== Histone acetyltransferase (kat7b), Danio rerio ==

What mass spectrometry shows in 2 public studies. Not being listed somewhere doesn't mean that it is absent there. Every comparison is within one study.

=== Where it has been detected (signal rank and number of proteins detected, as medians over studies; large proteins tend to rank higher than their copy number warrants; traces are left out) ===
sperm | #2800 of 4700 (1 study)
PAC2 cells | #4100 of 6400 (1 study)

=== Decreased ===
zebrafish PAC2 embryonic cell line cultured cells | day 28 (late stationary phase) vs day 4 (early exponential phase) | 1.8x (n=3)
zebrafish PAC2 embryonic cell line cultured cells | day 18 (early stationary phase) vs day 7 (mid-exponential phase) | 1.6x (n=3)